## Rattus norvegicus Snx1 – Sorting nexin-1

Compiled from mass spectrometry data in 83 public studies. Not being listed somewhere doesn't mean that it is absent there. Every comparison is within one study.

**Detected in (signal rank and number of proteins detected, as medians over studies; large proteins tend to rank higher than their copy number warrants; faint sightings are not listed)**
NR8383 macrophages: rank 200 of 1300 (1 study)
NR8383 cells: rank 460 of 3700 (2 studies, 310 to 610)
spinal cord: rank 820 of 5500 (4 studies, 310 to 1200)
lung: rank 780 of 5100 (3 studies, 770 to 1300)
cerebellar white matter: rank 790 of 4900 (1 study)
spleen: rank 630 of 2600 (1 study)
Sertoli cells: rank 840 of 4400 (1 study)
cerebellum molecular layer: rank 950 of 5100 (1 study)
thymus: rank 820 of 3800 (1 study)
spermatids: rank 900 of 4200 (1 study)
spermatocytes: rank 930 of 4300 (1 study)
oligodendrocyte precursor cells: rank 830 of 3400 (1 study)
kidney: rank 900 of 4000 (6 studies, 530 to 1400)
RCS cells: rank 850 of 3400 (1 study)
heart primordium: rank 1300 of 7200 (1 study)
primitive heart tube: rank 1300 of 7100 (1 study)
lateral septum: rank 950 of 3800 (1 study)
neurointermediate lobe of pituitary: rank 1400 of 7400 (2 studies, 1300 to 1500)
submandibular gland: rank 1100 of 4700 (1 study)
medial amygdala: rank 1100 of 4500 (1 study)
INS-1 832/13 cells: rank 950 of 3200 (1 study)
astrocytes: rank 1100 of 3700 (1 study)
C6 cells: rank 650 of 1300 (1 study)
R28 cells: rank 1200 of 4200 (1 study)
visual cortex: rank 790 of 1900 (1 study)
cultured neuronal cells: rank 1500 of 6300 (1 study)
testis: rank 1100 of 3000 (4 studies, 930 to 1200)
hippocampus: rank 1300 of 4200 (10 studies, middle half 1100 to 1400)
INS-1 cells: rank 1400 of 5000 (1 study)
cardiomyocytes: rank 1200 of 3500 (4 studies, 770 to 1400)
kidney tubules: rank 1500 of 5900 (1 study)
medial prefrontal cortex: rank 1400 of 4500 (1 study)
skeletal muscle: rank 1200 of 3400 (1 study)
biotube graft: rank 850 of 1600 (1 study)
nucleus accumbens: rank 1700 of 5900 (2 studies, 1200 to 2100)
PC12 cells: rank 1300 of 3600 (3 studies, 460 to 1800)
glomerulus: rank 1800 of 6200 (1 study)
cardiac fibroblasts: rank 1200 of 2800 (1 study)
frontal cortex: rank 1700 of 5800 (2 studies, 1500 to 1900)
trigeminal ganglion: rank 1600 of 4800 (1 study)
bone marrow mesenchymal stromal cells: rank 2000 of 7300 (1 study)
liver: rank 1400 of 3400 (11 studies, middle half 1300 to 2100)
prostate: rank 1500 of 3900 (1 study)
brain: rank 1400 of 3300 (8 studies, middle half 1100 to 1800)
cardiomyocyte-neuron co-culture: rank 1300 of 2500 (1 study)
left atrium: rank 2000 of 5600 (1 study)
cerebral cortex: rank 1700 of 3900 (1 study)
neocortex: rank 1500 of 3300 (1 study)
cortical neurons: rank 1900 of 4700 (1 study)
right atrium: rank 2100 of 5700 (1 study)
heart ventricle: rank 1400 of 2100 (1 study)
ovary: rank 1500 of 2400 (1 study)
left ventricle: rank 2300 of 5400 (1 study)
right ventricle: rank 2300 of 5300 (1 study)
heart: rank 2200 of 4500 (6 studies, 960 to 2700)
INS-1E cells: rank 3600 of 10000 (1 study)
heart left ventricle: rank 2300 of 3400 (1 study)
atrial cardiomyocytes: rank 2600 of 4400 (1 study)

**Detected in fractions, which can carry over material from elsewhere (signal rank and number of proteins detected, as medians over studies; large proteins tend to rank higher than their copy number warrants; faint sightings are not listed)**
brain, synaptic vesicles: rank 500 of 3200 (1 study)
frontal cortex, synaptosomes: rank 1600 of 6700 (1 study)
INS-1E cells, cytoplasm: rank 1800 of 6800 (1 study)

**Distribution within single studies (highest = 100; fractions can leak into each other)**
spleen 100, lung 81, kidney 80, brain 59, down to heart 24
kidney 100, lung 88, testis 63, skeletal muscle 47
fractions of INS-1E cells: cytoplasm 100, whole 35, nucleus 5, membranes 4

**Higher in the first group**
membrane-enriched fraction of rat L6 myoblast cell line differentiated into myotubes; 7-day myotubes vs undifferentiated myoblasts: 1.4-fold (n=3)
liver of male Sprague-Dawley rats; pork protein diet vs casein diet: 1.7-fold (n=10)

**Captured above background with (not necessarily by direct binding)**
anti-AKAP2 immunoprecipitations from primary rat cardiac fibroblasts; AKAP2 immunoprecipitation vs control IgG: quantified only in AKAP2 IP (n=3)

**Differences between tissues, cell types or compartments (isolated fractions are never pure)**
Rattus norvegicus; brain vs liver: 1.8-fold higher (n=3)
Rattus norvegicus INS-1E cells; cytoplasm vs total lysate: 2.1-fold higher (n=3)
Rattus norvegicus INS-1E cells; membrane fraction vs total lysate: 11-fold lower (n=3)
Rattus norvegicus INS-1E cells; nucleus vs total lysate: 8.2-fold lower (n=3)
Rattus norvegicus; kidney vs liver: 1.7-fold higher (n=3)
Rattus norvegicus; leg muscle vs kidney: 1.9-fold lower (n=4)
Rattus norvegicus; testis vs liver, both fresh frozen: 1.8-fold higher (n=4)
Rattus norvegicus; testis vs kidney: 1.6-fold lower (n=4)